## VDAC2 (Non-selective voltage-gated ion channel VDAC1) in Felis catus

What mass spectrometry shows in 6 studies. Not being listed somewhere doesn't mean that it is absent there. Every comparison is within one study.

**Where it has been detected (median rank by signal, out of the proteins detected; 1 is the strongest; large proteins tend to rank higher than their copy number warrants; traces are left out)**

• brain	no. 24 of 1300 (1 study)
• oocytes	no. 65 of 3200 (1 study)
• heart	no. 63 of 530 (1 study)
• renal cortex	no. 200 of 2600 (1 study)
• renal medulla	no. 210 of 2400 (1 study)
• skeletal muscle	no. 360 of 2100 (1 study)
• connective tissue	no. 1100 of 1800 (1 study)

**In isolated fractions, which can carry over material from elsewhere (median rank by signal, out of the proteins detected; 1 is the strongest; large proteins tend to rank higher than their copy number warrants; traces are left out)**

• kidney, amyloid fibril extract	no. 56 of 390 (1 study)